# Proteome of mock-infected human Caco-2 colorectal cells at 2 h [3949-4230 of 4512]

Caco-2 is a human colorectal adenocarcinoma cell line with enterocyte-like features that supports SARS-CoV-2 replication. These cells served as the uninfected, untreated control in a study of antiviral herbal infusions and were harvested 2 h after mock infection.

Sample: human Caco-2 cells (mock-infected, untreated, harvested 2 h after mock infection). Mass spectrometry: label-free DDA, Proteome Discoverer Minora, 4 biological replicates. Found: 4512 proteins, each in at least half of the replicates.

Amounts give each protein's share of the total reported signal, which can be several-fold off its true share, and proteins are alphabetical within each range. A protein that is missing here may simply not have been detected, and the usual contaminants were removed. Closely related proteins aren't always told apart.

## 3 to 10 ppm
Acyl-CoA-binding domain-containing protein 5 (ACBD5) [Q5T8D3]; Arf-GAP with dual PH domain-containing protein 1 (ADAP1) [O75689]; 1-acyl-sn-glycerol-3-phosphate acyltransferase gamma (AGPAT3) [Q9NRZ7]; Ferroptosis suppressor protein 1 (AIFM2) [Q9BRQ8]; Proline-rich AKT1 substrate 1 (AKT1S1) [Q96B36]; UDP-N-acetylglucosamine transferase subunit ALG13 (ALG13) [Q9NP73]; Alpha-1,2-mannosyltransferase ALG9 (ALG9) [Q9H6U8]; Ankyrin repeat and LEM domain-containing protein 2 (ANKLE2) [Q86XL3]; Amyloid-beta precursor protein (APP) [P05067]; Serine/threonine-protein kinase A-Raf (ARAF) [P10398]; ADP-ribosylation factor GTPase-activating protein 3 (ARFGAP3) [Q9NP61]; ADP-ribosylation factor-related protein 1 (ARFRP1) [Q13795]; Rho GTPase-activating protein 26 (ARHGAP26) [Q9UNA1].
ADP-ribosylation factor-like protein 6-interacting protein 4 (ARL6IP4) [Q66PJ3]; V-type proton ATPase 116 kDa subunit a 2 (ATP6V0A2) [Q9Y487]; B-cell CLL/lymphoma 7 protein family member B (BCL7B) [Q9BQE9]; Biorientation of chromosomes in cell division protein 1 (BOD1) [Q96IK1]; Golgi-resident adenosine 3',5'-bisphosphate 3'-phosphatase (BPNT2) [Q9NX62]; Nucleosome-remodeling factor subunit BPTF (BPTF) [Q12830]; UPF0449 protein C19orf25 (C19orf25) [Q9UFG5]; Uncharacterized protein C3orf38 (C3orf38) [Q5JPI3]; UPF0488 protein C8orf33 (C8orf33) [Q9H7E9]; Coiled-coil and C2 domain-containing protein 1A (CC2D1A) [Q6P1N0]; CD320 antigen (CD320) [Q9NPF0]; Anaphase-promoting complex subunit CDC26 (CDC26) [Q8NHZ8]; Cdc42 effector protein 1 (CDC42EP1) [Q00587].
CUB domain-containing protein 1 (CDCP1) [Q9H5V8]; Choline/ethanolaminephosphotransferase 1 (CEPT1) [Q9Y6K0]; Ceramide synthase 5 (CERS5) [Q8N5B7]; Cingulin-like protein 1 (CGNL1) [Q0VF96]; Chromodomain-helicase-DNA-binding protein 8 (CHD8) [Q9HCK8]; Charged multivesicular body protein 6 (CHMP6) [Q96FZ7]; Lambda-crystallin homolog (CRYL1) [Q9Y2S2]; Alpha-catulin (CTNNAL1) [Q9UBT7]; DNA damage-binding protein 2 (DDB2) [Q92466]; Decreased expression in renal and prostate cancer protein (DERPC) [P0CG12]; 2-oxoadipate dehydrogenase complex component E1 (DHTKD1) [Q96HY7]; Distal membrane-arm assembly complex protein 2 (DMAC2) [Q9NW81]; DnaJ homolog subfamily C member 1 (DNAJC1) [Q96KC8].
Dedicator of cytokinesis protein 1 (DOCK1) [Q14185]; Protein ECT2 (ECT2) [Q9H8V3]; Elongin-A (ELOA) [Q14241]; Elongator complex protein 2 (ELP2) [Q6IA86]; Endonuclease G, mitochondrial (ENDOG) [Q14249]; Gamma-enolase (ENO2) [P09104]; 3'-5' exoribonuclease 1 (ERI1) [Q8IV48]; Formin-binding protein 1-like (FNBP1L) [Q5T0N5]; FAD-dependent oxidoreductase domain-containing protein 2 (FOXRED2) [Q8IWF2]; 40S small subunit processome assembly factor 1 (FSAF1) [Q8NDD1]; Glutamate--cysteine ligase regulatory subunit (GCLM) [P48507]; DNA replication complex GINS protein PSF2 (GINS2) [Q9Y248]; Glomulin (GLMN) [Q92990].
Geminin (GMNN) [O75496]; Guanine nucleotide-binding protein G(i) subunit alpha-2 (GNAI2) [P04899]; G patch domain-containing protein 8 (GPATCH8) [Q9UKJ3]; Growth factor receptor-bound protein 7 (GRB7) [Q14451]; HAUS augmin-like complex subunit 1 (HAUS1) [Q96CS2]; HAUS augmin-like complex subunit 4 (HAUS4) [Q9H6D7]; Hephaestin (HEPH) [Q9BQS7]; Iron-sulfur cluster co-chaperone protein HscB (HSCB) [Q8IWL3]; Heat shock-related 70 kDa protein 2 (HSPA2) [P54652]; Interleukin-6 receptor subunit beta (IL6ST) [P40189]; Integrator complex subunit 4 (INTS4) [Q96HW7]; Sickle tail protein homolog (KIAA1217) [Q5T5P2]; Kinesin-like protein KIF3A (KIF3A) [Q9Y496].
Kelch domain-containing protein 4 (KLHDC4) [Q8TBB5]; Legumain (LGMN) [Q99538]; Lysosomal acid lipase/cholesteryl ester hydrolase (LIPA) [P38571]; Tyrosine-protein kinase Lyn (LYN) [P07948]; Lysophospholipase-like protein 1 (LYPLAL1) [Q5VWZ2]; Methyl-CpG-binding protein 2 (MECP2) [P51608]; Mediator of RNA polymerase II transcription subunit 10 (MED10) [Q9BTT4]; Mediator of RNA polymerase II transcription subunit 4 (MED4) [Q9NPJ6]; Mesoderm-specific transcript homolog protein (MEST) [Q5EB52]; Alpha-1,3-mannosyl-glycoprotein 2-beta-N-acetylglucosaminyltransferase (MGAT1) [P26572]; Protein MON2 homolog (MON2) [Q7Z3U7]; Myotubularin-related protein 12 (MTMR12) [Q9C0I1]; Myosin-11 (MYH11) [P35749].
Unconventional myosin-Vb (MYO5B) [Q9ULV0]; Myogenesis-regulating glycosidase (MYORG) [Q6NSJ0]; N-alpha-acetyltransferase 38, NatC auxiliary subunit (NAA38) [Q9BRA0]; NBAS subunit of NRZ tethering complex (NBAS) [A2RRP1]; Nuclear receptor corepressor 1 (NCOR1) [O75376]; Complex I intermediate-associated protein 30, mitochondrial (NDUFAF1) [Q9Y375]; Adaptin ear-binding coat-associated protein 2 (NECAP2) [Q9NVZ3]; Na(+)/H(+) exchange regulatory cofactor NHE-RF2 (NHERF2) [Q15599]; NPC intracellular cholesterol transporter 1 (NPC1) [O15118]; Nuclear receptor subfamily 2 group F member 6 (NR2F6) [P10588]; Nuclear speckle splicing regulatory protein 1 (NSRP1) [Q9H0G5]; Endonuclease III-like protein 1 (NTHL1) [P78549]; NEDD8 ultimate buster 1 (NUB1) [Q9Y5A7].
NudC domain-containing protein 3 (NUDCD3) [Q8IVD9]; NAD-capped RNA hydrolase NUDT12 (NUDT12) [Q9BQG2]; Nucleotide triphosphate diphosphatase NUDT15 (NUDT15) [Q9NV35]; Osteoclast-stimulating factor 1 (OSTF1) [Q92882]; Protein mono-ADP-ribosyltransferase PARP9 (PARP9) [Q8IXQ6]; Phosducin-like protein (PDCL) [Q13371]; [Pyruvate dehydrogenase [acetyl-transferring]]-phosphatase 1, mitochondrial (PDP1) [Q9P0J1]; Peflin (PEF1) [Q9UBV8]; Type 1 phosphatidylinositol 4,5-bisphosphate 4-phosphatase (PIP4P1) [Q86T03]; POU domain, class 2, transcription factor 1 (POU2F1) [P14859]; Serine/threonine-protein phosphatase 6 regulatory subunit 1 (PPP6R1) [Q9UPN7]; Proline and serine-rich protein 2 (PROSER2) [Q86WR7]; Polypyrimidine tract-binding protein 2 (PTBP2) [Q9UKA9].
Prostaglandin reductase 3 (PTGR3) [Q8N4Q0]; Tyrosine-protein phosphatase non-receptor type 9 (PTPN9) [P43378]; Pumilio homolog 2 (PUM2) [Q8TB72]; Ras-related protein Rab-23 (RAB23) [Q9ULC3]; Prenylated Rab acceptor protein 1 (RABAC1) [Q9UI14]; Retinoic acid-induced protein 1 (RAI1) [Q7Z5J4]; RalA-binding protein 1 (RALBP1) [Q15311]; RNA-binding protein 5 (RBM5) [P52756]; RNA-binding motif protein, X-linked 2 (RBMX2) [Q9Y388]; Man(5)GlcNAc(2)-PP-dolichol translocation protein RFT1 (RFT1) [Q96AA3]; Ribonuclease T2 (RNASET2) [O00584]; E3 ubiquitin-protein ligase RNF128 (RNF128) [Q8TEB7]; Ribonuclease P protein subunit p38 (RPP38) [P78345].
Serine/Arginine-related protein 53 (RSRC1) [Q96IZ7]; RWD domain-containing protein 4 (RWDD4) [Q6NW29]; Protein S100-A16 (S100A16) [Q96FQ6]; Serine dehydratase-like (SDSL) [Q96GA7]; Sentrin-specific protease 3 (SENP3) [Q9H4L4]; Sialate O-acetylesterase (SIAE) [Q9HAT2]; SIN3-HDAC complex-associated factor (SINHCAF) [Q9NP50]; Reduced folate transporter (SLC19A1) [P41440]; SWI/SNF-related matrix-associated actin-dependent regulator of chromatin subfamily A containing DEAD/H box 1 (SMARCAD1) [Q9H4L7]; Cytospin-A (SPECC1L) [Q69YQ0]; Striatin-interacting protein 1 (STRIP1) [Q5VSL9]; SURP and G-patch domain-containing protein 1 (SUGP1) [Q8IWZ8]; Small ubiquitin-related modifier 3 (SUMO3) [P55854].
Surfeit locus protein 1 (SURF1) [Q15526]; Transcription initiation factor TFIID subunit 12 (TAF12) [Q16514]; Tapasin (TAPBP) [O15533]; TBC1 domain family member 22A (TBC1D22A) [Q8WUA7]; Transcriptional enhancer factor TEF-1 (TEAD1) [P28347]; Telomeric repeat-binding factor 2 (TERF2) [Q15554]; THAP domain-containing protein 11 (THAP11) [Q96EK4]; Acyl-coenzyme A thioesterase THEM4 (THEM4) [Q5T1C6]; Cell cycle control protein 50B (TMEM30B) [Q3MIR4]; Tumor necrosis factor receptor superfamily member 10B (TNFRSF10B) [O14763]; Torsin-1B (TOR1B) [O14657]; Pseudouridylate synthase TRUB1 (TRUB1) [Q8WWH5]; Pre-rRNA-processing protein TSR2 homolog (TSR2) [Q969E8].
Tetratricopeptide repeat protein 13 (TTC13) [Q8NBP0]; Tetratricopeptide repeat protein 4 (TTC4) [O95801]; Ubiquitin-associated domain-containing protein 1 (UBAC1) [Q9BSL1]; Ubiquitin-associated protein 1 (UBAP1) [Q9NZ09]; Ubiquitin-conjugating enzyme E2 G1 (UBE2G1) [P62253]; E3 ubiquitin-protein ligase UBR5 (UBR5) [O95071]; Intermembrane lipid transfer protein VPS13C (VPS13C) [Q709C8]; Vacuolar protein sorting-associated protein 18 homolog (VPS18) [Q9P253]; Vacuolar protein sorting-associated protein 37B (VPS37B) [Q9H9H4]; WD repeat-containing protein 70 (WDR70) [Q9NW82]; WD repeat domain phosphoinositide-interacting protein 2 (WIPI2) [Q9Y4P8]; Exportin-4 (XPO4) [Q9C0E2]; Protein YIF1A (YIF1A) [O95070].
Zinc finger CCHC domain-containing protein 3 (ZCCHC3) [Q9NUD5]; Zinc finger HIT domain-containing protein 3 (ZNHIT3) [Q15649]; Outer kinetochore KNL1 complex subunit ZWINT (ZWINT) [O95229].

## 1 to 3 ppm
Active breakpoint cluster region-related protein (ABR) [Q12979]; Adhesion G protein-coupled receptor E5 (ADGRE5) [P48960]; 1-acyl-sn-glycerol-3-phosphate acyltransferase epsilon (AGPAT5) [Q9NUQ2]; RAC-alpha serine/threonine-protein kinase (AKT1) [P31749]; RAC-beta serine/threonine-protein kinase (AKT2) [P31751]; Anaphase-promoting complex subunit 5 (ANAPC5) [Q9UJX4]; Arrestin domain-containing protein 1 (ARRDC1) [Q8N5I2]; Arsenite methyltransferase (AS3MT) [Q9HBK9]; Autophagy protein 5 (ATG5) [Q9H1Y0]; Calcium-transporting ATPase type 2C member 1 (ATP2C1) [P98194]; Transcriptional regulator ATRX (ATRX) [P46100]; BRISC and BRCA1-A complex member 1 (BABAM1) [Q9NWV8]; Polycomb complex protein BMI-1 (BMI1) [P35226]; Uncharacterized protein C1orf50 (C1orf50) [Q9BV19]; C2 domain-containing protein 5 (C2CD5) [Q86YS7]; UPF0489 protein C5orf22 (C5orf22) [Q49AR2]; UPF0461 protein C5orf24 (C5orf24) [Q7Z6I8]; Calpain-5 (CAPN5) [O15484]; Coiled-coil domain-containing protein 93 (CCDC93) [Q567U6]; Cyclin-H (CCNH) [P51946]; Serine/threonine-protein kinase MRCK beta (CDC42BPB) [Q9Y5S2]; Calmin (CLMN) [Q96JQ2]; Clusterin (CLU) [P10909]; Metal transporter CNNM4 (CNNM4) [Q6P4Q7]; CCR4-NOT transcription complex subunit 10 (CNOT10) [Q9H9A5]; Cordon-bleu protein-like 1 (COBLL1) [Q53SF7].
Copine-7 (CPNE7) [Q9UBL6]; Cartilage-associated protein (CRTAP) [O75718]; Dephospho-CoA kinase domain-containing protein (DCAKD) [Q8WVC6]; Deoxyguanosine kinase, mitochondrial (DGUOK) [Q16854]; Dystonin (DST) [Q03001]; Histone-lysine N-methyltransferase EHMT2 (EHMT2) [Q96KQ7]; Endoplasmic reticulum aminopeptidase 2 (ERAP2) [Q6P179]; Splicing factor ESS-2 homolog (ESS2) [Q96DF8]; Protein FAM118A (FAM118A) [Q9NWS6]; Protein FAM234A (FAM234A) [Q9H0X4]; Protein FAM76B (FAM76B) [Q5HYJ3]; Four and a half LIM domains protein 2 (FHL2) [Q14192]; FK506-binding protein 15 (FKBP15) [Q5T1M5]; Formin-binding protein 1 (FNBP1) [Q96RU3]; Tissue alpha-L-fucosidase (FUCA1) [P04066]; Plasma alpha-L-fucosidase (FUCA2) [Q9BTY2]; Gamma-aminobutyric acid receptor-associated protein-like 2 (GABARAPL2) [P60520]; Gigaxonin (GAN) [Q9H2C0]; Gem-associated protein 7 (GEMIN7) [Q9H840]; Alpha-galactosidase A (GLA) [P06280]; mRNA export factor GLE1 (GLE1) [Q53GS7]; EKC/KEOPS complex subunit GON7 (GON7) [Q9BXV9]; Protein GPR107 (GPR107) [Q5VW38]; General transcription factor IIH subunit 1 (GTF2H1) [P32780]; Intracellular hyaluronan-binding protein 4 (HABP4) [Q5JVS0]; Guanosine-3',5'-bis(diphosphate) 3'-pyrophosphohydrolase MESH1 (HDDC3) [Q8N4P3].
Hypermethylated in cancer 2 protein (HIC2) [Q96JB3]; HLA class I histocompatibility antigen, B alpha chain (HLA-B) [P01889]; Heat shock 70 kDa protein 13 (HSPA13) [P48723]; Integrator complex subunit 5 (INTS5) [Q6P9B9]; Histone acetyltransferase KAT8 (KAT8) [Q9H7Z6]; Kinesin light chain 2 (KLC2) [Q9H0B6]; Protein KRI1 homolog (KRI1) [Q8N9T8]; Phosphatidate phosphatase LPIN3 (LPIN3) [Q9BQK8]; Mediator of RNA polymerase II transcription subunit 18 (MED18) [Q9BUE0]; Menin (MEN1) [O00255]; 12S rRNA N(4)-cytidine methyltransferase METTL15 (METTL15) [A6NJ78]; Alpha-1,3-mannosyl-glycoprotein 4-beta-N-acetylglucosaminyltransferase B (MGAT4B) [Q9UQ53]; Calcium uptake protein 2, mitochondrial (MICU2) [Q8IYU8]; Protein MIS12 homolog (MIS12) [Q9H081]; Myeloid leukemia factor 2 (MLF2) [Q15773]; Protein ENL (MLLT1) [Q03111]; Large ribosomal subunit protein mL52 (MRPL52) [Q86TS9]; Magnesium transporter MRS2 homolog, mitochondrial (MRS2) [Q9HD23]; DNA mismatch repair protein Msh3 (MSH3) [P20585]; RNA-binding protein Musashi homolog 1 (MSI1) [O43347]; Serine/threonine-protein kinase mTOR (MTOR) [P42345]; Myelin expression factor 2 (MYEF2) [Q9P2K5]; Condensin-2 complex subunit H2 (NCAPH2) [Q6IBW4]; Cytoplasmic protein NCK2 (NCK2) [O43639]; Nuclear receptor-binding factor 2 (NRBF2) [Q96F24]; Pannexin-1 (PANX1) [Q96RD7].
PAX3- and PAX7-binding protein 1 (PAXBP1) [Q9Y5B6]; Peroxisomal targeting signal 1 receptor (PEX5) [P50542]; Lysine-specific demethylase PHF2 (PHF2) [O75151]; Plasmolipin (PLLP) [Q9Y342]; Phospholipid phosphatase 1 (PLPP1) [O14494]; Phosphomannomutase 1 (PMM1) [Q92871]; DNA polymerase subunit gamma-1 (POLG) [P54098]; DNA-directed RNA polymerase III subunit RPC1 (POLR3A) [O14802]; RING-type E3 ubiquitin-protein ligase PPIL2 (PPIL2) [Q13356]; Serine/threonine-protein phosphatase 2A 56 kDa regulatory subunit alpha isoform (PPP2R5A) [Q15172]; Protein regulator of cytokinesis 1 (PRC1) [O43663]; Protein kinase C zeta type (PRKCZ) [Q05513]; Pumilio homolog 1 (PUM1) [Q14671]; tRNA pseudouridine synthase Pus10 (PUS10) [Q3MIT2]; Ras-related protein Rab-9A (RAB9A) [P51151]; Rab GTPase-binding effector protein 1 (RABEP1) [Q15276]; Probable RNA-binding protein 19 (RBM19) [Q9Y4C8]; Reticulophagy regulator 2 (RETREG2) [Q8NC44]; Rho-related GTP-binding protein RhoF (RHOF) [Q9HBH0]; Ras and Rab interactor 1 (RIN1) [Q13671]; E3 ubiquitin-protein ligase RING1 (RING1) [Q06587]; Arginine/serine-rich coiled-coil protein 2 (RSRC2) [Q7L4I2]; Retrotransposon Gag-like protein 8C (RTL8C) [A6ZKI3]; Histone deacetylase complex subunit SAP130 (SAP130) [Q9H0E3]; NAD(+) hydrolase SARM1 (SARM1) [Q6SZW1]; Solute carrier family 12 member 9 (SLC12A9) [Q9BXP2].
Solute carrier family 35 member F2 (SLC35F2) [Q8IXU6]; Sorting nexin-17 (SNX17) [Q15036]; Sorbin and SH3 domain-containing protein 2 (SORBS2) [O94875]; Maspardin (SPG21) [Q9NZD8]; Sulfotransferase 1C2 (SULT1C2) [O00338]; TBC1 domain family member 10B (TBC1D10B) [Q4KMP7]; Serine/threonine-protein kinase TBK1 (TBK1) [Q9UHD2]; Thyroid receptor-interacting protein 11 (TRIP11) [Q15643]; Ubiquitin-protein ligase E3C (UBE3C) [Q15386]; Ubiquitin carboxyl-terminal hydrolase 8 (USP8) [P40818]; Vacuolar protein sorting-associated protein 11 homolog (VPS11) [Q9H270]; WD repeat-containing protein 26 (WDR26) [Q9H7D7]; WD repeat-containing protein 76 (WDR76) [Q9H967]; Exportin-6 (XPO6) [Q96QU8]; Zinc finger CCCH domain-containing protein 13 (ZC3H13) [Q5T200]; Zinc finger CCCH domain-containing protein 7B (ZC3H7B) [Q9UGR2]; E3 SUMO-protein ligase ZNF451 (ZNF451) [Q9Y4E5]; Zinc finger protein 687 (ZNF687) [Q8N1G0]; Protein zwilch homolog (ZWILCH) [Q9H900].